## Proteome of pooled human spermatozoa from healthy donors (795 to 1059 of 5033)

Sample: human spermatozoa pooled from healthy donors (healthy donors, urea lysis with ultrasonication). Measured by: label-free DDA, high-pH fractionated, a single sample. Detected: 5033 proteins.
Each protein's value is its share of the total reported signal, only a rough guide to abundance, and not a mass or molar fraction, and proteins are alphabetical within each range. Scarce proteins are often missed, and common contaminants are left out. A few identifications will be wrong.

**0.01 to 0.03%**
Gene	Description
AAK1	AP2-associated protein kinase 1
ABCF3	ATP-binding cassette sub-family F member 3
ABHD14B	Putative protein-lysine deacylase ABHD14B
ACTL9	Actin-like protein 9
ACTR10	Actin-related protein 10
AHNAK	Neuroblast differentiation-associated protein AHNAK
AIMP1	Aminoacyl tRNA synthase complex-interacting multifunctional protein 1
AKR7A2	Aflatoxin B1 aldehyde reductase member 2
AKT1	RAC-alpha serine/threonine-protein kinase
ANKRD28	Serine/threonine-protein phosphatase 6 regulatory ankyrin repeat subunit A
AP1M2	AP-1 complex subunit mu-2
AP2A2	AP-2 complex subunit alpha-2
AP2S1	AP-2 complex subunit sigma
AP3B1	AP-3 complex subunit beta-1
AP3D1	AP-3 complex subunit delta-1
ARAF	Serine/threonine-protein kinase A-Raf
ARFGEF3	Brefeldin A-inhibited guanine nucleotide-exchange protein 3
ARL3	ADP-ribosylation factor-like protein 3
ARPC4	Actin-related protein 2/3 complex subunit 4
ASCC3	Activating signal cointegrator 1 complex subunit 3
ASMTL	Probable bifunctional dTTP/UTP pyrophosphatase/methyltransferase protein
ATP1A1	Sodium/potassium-transporting ATPase subunit alpha-1
ATP5F1D	ATP synthase F(1) complex subunit delta, mitochondrial
ATP5PD	ATP synthase peripheral stalk subunit d, mitochondrial
ATP6V0D1	V-type proton ATPase subunit d 1
ATP6V1E1	V-type proton ATPase subunit E 1
ATP6V1H	V-type proton ATPase subunit H
ATP8B1	Phospholipid-transporting ATPase IC
ATP9A	Probable phospholipid-transporting ATPase IIA
ATXN10	Ataxin-10
BCAS1	Breast carcinoma-amplified sequence 1
BPNT1	3'(2'),5'-bisphosphate nucleotidase 1
BSG	Basigin
C11orf54	Ester hydrolase C11orf54
CACNA2D1	Voltage-dependent calcium channel subunit alpha-2/delta-1
CALU	Calumenin
CAPN5	Calpain-5
CAPZA2	F-actin-capping protein subunit alpha-2
CAPZA3	F-actin-capping protein subunit alpha-3
CAT	Catalase
CD46	Membrane cofactor protein
CDC37	Hsp90 co-chaperone Cdc37
CDH1	Cadherin-1
CFAP20	Cilia- and flagella-associated protein 20
CHID1	Chitinase domain-containing protein 1
CHMP4B	Charged multivesicular body protein 4b
CIAO1	Probable cytosolic iron-sulfur protein assembly protein CIAO1
CKAP5	Cytoskeleton-associated protein 5
COPS2	COP9 signalosome complex subunit 2
COTL1	Coactosin-like protein
COX5B	Cytochrome c oxidase subunit 5B, mitochondrial
CPD	Carboxypeptidase D
CSNK2A1/CSNK2A3	Casein kinase II subunit alpha
CSNK2A2	Casein kinase II subunit alpha'
CSRP1	Cysteine and glycine-rich protein 1
CST3	Cystatin-C
CSTB	Cystatin-B
CYC1	Cytochrome c1, heme protein, mitochondrial
DCTN3	Dynactin subunit 3
DDAH1	N(G),N(G)-dimethylarginine dimethylaminohydrolase 1
DDT/DDTL	D-dopachrome decarboxylase
DEFB129	Beta-defensin 129
DGUOK	Deoxyguanosine kinase, mitochondrial
DIAPH1	Protein diaphanous homolog 1
DLST	Dihydrolipoyllysine-residue succinyltransferase component of 2-oxoglutarate dehydrogenase complex, mitochondrial
DNAH12	Dynein axonemal heavy chain 12
DNAH2	Dynein axonemal heavy chain 2
DNAH3	Dynein axonemal heavy chain 3
DNAJB1	DnaJ homolog subfamily B member 1
DNAJB11	DnaJ homolog subfamily B member 11
DNAJB9	DnaJ homolog subfamily B member 9
DNALI1	Axonemal dynein light intermediate polypeptide 1
DNM1L	Dynamin-1-like protein
DPY19L2	Probable C-mannosyltransferase DPY19L2
DSP	Desmoplakin
DYNC2H1	Cytoplasmic dynein 2 heavy chain 1
ECHS1	Enoyl-CoA hydratase, mitochondrial
EDDM3A	Epididymal secretory protein E3-alpha
EIF2B2	Translation initiation factor eIF2B subunit beta
EIF2B3	Translation initiation factor eIF2B subunit gamma
EIF2B5	Translation initiation factor eIF2B subunit epsilon
EIF2S2	Eukaryotic translation initiation factor 2 subunit 2
EIF3F	Eukaryotic translation initiation factor 3 subunit F
EIF3H	Eukaryotic translation initiation factor 3 subunit H
EIF3K	Eukaryotic translation initiation factor 3 subunit K
EIF5	Eukaryotic translation initiation factor 5
EIF6	Eukaryotic translation initiation factor 6
ELP2	Elongator complex protein 2
ENOSF1	Mitochondrial enolase superfamily member 1
ERP29	Endoplasmic reticulum resident protein 29
ESPN	Espin
EXOC2	Exocyst complex component 2
EXOC4	Exocyst complex component 4
FABP5	Fatty acid-binding protein 5
FAM120A	Constitutive coactivator of PPAR-gamma-like protein 1
FARSB	Phenylalanine--tRNA ligase beta subunit
FBP1	Fructose-1,6-bisphosphatase 1
G6PD	Glucose-6-phosphate 1-dehydrogenase
GALE	UDP-glucose 4-epimerase
GFUS	GDP-L-fucose synthase
GMPPA	Mannose-1-phosphate guanylyltransferase regulatory subunit alpha
GOT1	Aspartate aminotransferase, cytoplasmic
GSS	Glutathione synthetase
GYS1	Glycogen [starch] synthase, muscle
HAGH	Hydroxyacylglutathione hydrolase, mitochondrial
HEATR5B	HEAT repeat-containing protein 5B
HERC4	Probable E3 ubiquitin-protein ligase HERC4
HEXB	Beta-hexosaminidase subunit beta
HIBADH	3-hydroxyisobutyrate dehydrogenase, mitochondrial
HINT3	Adenosine 5'-monophosphoramidase HINT3
HMGCS1	Hydroxymethylglutaryl-CoA synthase, cytoplasmic
HNRNPK	Heterogeneous nuclear ribonucleoprotein K
HPRT1	Hypoxanthine-guanine phosphoribosyltransferase
HSPE1	10 kDa heat shock protein, mitochondrial
IARS2	Isoleucine--tRNA ligase, mitochondrial
IDH2	Isocitrate dehydrogenase [NADP], mitochondrial
IMPA1	Inositol monophosphatase 1
IPO7	Importin-7
IPO9	Importin-9
KIF5C	Kinesin heavy chain isoform 5C
KLC1	Kinesin light chain 1
KPNA1	Importin subunit alpha-5
KPNA2	Importin subunit alpha-1
LACTB2	Endoribonuclease LACTB2
LANCL1	Glutathione S-transferase LANCL1
LRRC47	Leucine-rich repeat-containing protein 47
LYZL6	Lysozyme-like protein 6
LZTFL1	Leucine zipper transcription factor-like protein 1
MAN2C1	Alpha-mannosidase 2C1
MCFD2	Multiple coagulation factor deficiency protein 2
MFGE8	Lactadherin
MON2	Protein MON2 homolog
MPC1L	Mitochondrial pyruvate carrier 1-like protein
MPC2	Mitochondrial pyruvate carrier 2
MPI	Mannose-6-phosphate isomerase
MROH2B	Maestro heat-like repeat-containing protein family member 2B
MRTFB	Myocardin-related transcription factor B
MTHFD1	C-1-tetrahydrofolate synthase, cytoplasmic
MYCBP2	E3 ubiquitin-protein ligase MYCBP2
MYO1B	Unconventional myosin-Ib
MYO5A	Unconventional myosin-Va
MYO5B	Unconventional myosin-Vb
NAP1L4	Nucleosome assembly protein 1-like 4
NDRG2	Protein NDRG2
NDUFS1	NADH-ubiquinone oxidoreductase 75 kDa subunit, mitochondrial
NHERF1	Na(+)/H(+) exchange regulatory cofactor NHE-RF1
NIBAN2	Protein Niban 2
NIT1	Deaminated glutathione amidase
NOMO3/NOMO2	BOS complex subunit NOMO3
NPC2	NPC intracellular cholesterol transporter 2
NUP188	Nucleoporin NUP188
NUP210	Nuclear pore membrane glycoprotein 210
NUP54	Nucleoporin p54
OLA1	Obg-like ATPase 1
PABPC1/PABPC3	Polyadenylate-binding protein 1
PAK2	Serine/threonine-protein kinase PAK 2
PCMT1	Protein-L-isoaspartate(D-aspartate) O-methyltransferase
PDE11A	Dual 3',5'-cyclic-AMP and -GMP phosphodiesterase 11A
PDXK	Pyridoxal kinase
PFKFB2	6-phosphofructo-2-kinase/fructose-2,6-bisphosphatase 2
PGRMC2	Membrane-associated progesterone receptor component 2
PHKA1	Phosphorylase b kinase regulatory subunit alpha, skeletal muscle isoform
PHPT1	14 kDa phosphohistidine phosphatase
PITHD1	PITH domain-containing protein 1
PLIN3	Perilipin-3
POC1B	POC1 centriolar protein homolog B
PPA2	Inorganic pyrophosphatase 2, mitochondrial
PPP1CB	Serine/threonine-protein phosphatase PP1-beta catalytic subunit
PPP2R2A	Serine/threonine-protein phosphatase 2A 55 kDa regulatory subunit B alpha isoform
PPP6R3	Serine/threonine-protein phosphatase 6 regulatory subunit 3
PRKAG1	5'-AMP-activated protein kinase subunit gamma-1
PRKD1	Serine/threonine-protein kinase D1
PRMT5	Protein arginine N-methyltransferase 5
PSMB2	Proteasome subunit beta type-2
PSMB4	Proteasome subunit beta type-4
PSMB6	Proteasome subunit beta type-6
PSMB7	Proteasome subunit beta type-7
PYGL	Glycogen phosphorylase, liver form
QDPR	Dihydropteridine reductase
RAB10	Ras-related protein Rab-10
RAB13	Ras-related protein Rab-13
RAB1B	Ras-related protein Rab-1B
RABGAP1	Rab GTPase-activating protein 1
RALGAPB	Ral GTPase-activating protein subunit beta
RCN1	Reticulocalbin-1
RCN2	Reticulocalbin-2
REEP6	Receptor expression-enhancing protein 6
RELA	Transcription factor p65
RER1	Protein RER1
RIC8A	Chaperone Ric-8A
RO60	RNA-binding protein RO60
RPL12	Large ribosomal subunit protein uL11
RPL18	Large ribosomal subunit protein eL18
RPL3	Large ribosomal subunit protein uL3
RPL4	Large ribosomal subunit protein uL4
RPL6	Large ribosomal subunit protein eL6
RPL7	Large ribosomal subunit protein uL30
RPS6	Small ribosomal subunit protein eS6
RPS8	Small ribosomal subunit protein eS8
RPSA	Small ribosomal subunit protein uS2
S100A10	Protein S100-A10
SACM1L	Phosphatidylinositol-3-phosphatase SAC1
SCP2	Sterol carrier protein 2
SDF4	45 kDa calcium-binding protein
SEC23IP	SEC23-interacting protein
SEC31A	Protein transport protein Sec31A
SELENBP1	Methanethiol oxidase
SEPTIN10	Septin-10
SEPTIN12	Septin-12
SEPTIN7	Septin-7
SH3GLB1	Endophilin-B1
SIL1	Nucleotide exchange factor SIL1
SKIC8	Superkiller complex protein 8
SLC25A1	Tricarboxylate transport protein, mitochondrial
SLC26A2	Sulfate transporter
SMCP	Sperm mitochondrial-associated cysteine-rich protein
SPACA5	Sperm acrosome-associated protein 5
SPAG6	Sperm-associated antigen 6
SPAM1	Hyaluronidase PH-20
SPANXA1	Sperm protein associated with the nucleus on the X chromosome A
SPATA19	Spermatogenesis-associated protein 19, mitochondrial
SPATA6	Spermatogenesis-associated protein 6
SPCS1	Signal peptidase complex subunit 1
SPCS3	Signal peptidase complex subunit 3
SPMIP4	Sperm-associated microtubule inner protein 4
SPR	Sepiapterin reductase
STOM	Stomatin
SUCLG1	Succinate--CoA ligase [ADP/GDP-forming] subunit alpha, mitochondrial
SYNJ2BP	Synaptojanin-2-binding protein
SYT7	Synaptotagmin-7
TBC1D17	TBC1 domain family member 17
TBK1	Serine/threonine-protein kinase TBK1
TC2N	Tandem C2 domains nuclear protein
TEX101	Testis-expressed protein 101
TEX13A/TEX13B	Testis-expressed protein 13A
TMED4	Transmembrane emp24 domain-containing protein 4
TMEM190	Transmembrane protein 190
TMEM205	Transmembrane protein 205
TNPO1	Transportin-1
TOMM34	Mitochondrial import receptor subunit TOM34
TPM3	Tropomyosin alpha-3 chain
TRMT112	Multifunctional methyltransferase subunit TRM112-like protein
TSG101	Tumor susceptibility gene 101 protein
TSKS	Testis-specific serine kinase substrate
TSPAN16	Tetraspanin-16
TUBA1C	Tubulin alpha-1C chain
TWF2	Twinfilin-2
TXN	Thioredoxin
UBR1	E3 ubiquitin-protein ligase UBR1
UBXN6	UBX domain-containing protein 6
UCHL5	Ubiquitin carboxyl-terminal hydrolase isozyme L5
UNC13B	Protein unc-13 homolog B
UQCRFS1/UQCRFS1P1	Cytochrome b-c1 complex subunit Rieske, mitochondrial
USP24	Ubiquitin carboxyl-terminal hydrolase 24
USP47	Ubiquitin carboxyl-terminal hydrolase 47
VAMP8	Vesicle-associated membrane protein 8
VAPA	Vesicle-associated membrane protein-associated protein A
VIM	Vimentin
VPS13A	Intermembrane lipid transfer protein VPS13A
VPS4A	Vacuolar protein sorting-associated protein 4A
VTA1	Vacuolar protein sorting-associated protein VTA1 homolog
WDR11	WD repeat-containing protein 11
WDR7	WD repeat-containing protein 7
WFDC8	WAP four-disulfide core domain protein 8
XPOT	Exportin-T